## lonp1 – Lon protease homolog, mitochondrial in Danio rerio

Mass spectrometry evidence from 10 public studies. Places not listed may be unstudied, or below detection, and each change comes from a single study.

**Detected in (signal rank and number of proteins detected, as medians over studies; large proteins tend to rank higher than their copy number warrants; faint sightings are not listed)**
sperm: rank 240 of 4700 (1 study)
PAC2 cells: rank 460 of 6400 (1 study)
ventricle: rank 470 of 5000 (1 study)
atrium: rank 650 of 5300 (1 study)
embryo: rank 700 of 5700 (2 studies, 430 to 980)
heart: rank 460 of 1200 (1 study)
larva: rank 1200 of 6000 (1 study)
liver: rank 1100 of 5200 (1 study)
larval trunk: rank 1900 of 5700 (1 study)
eye: rank 1800 of 2700 (1 study)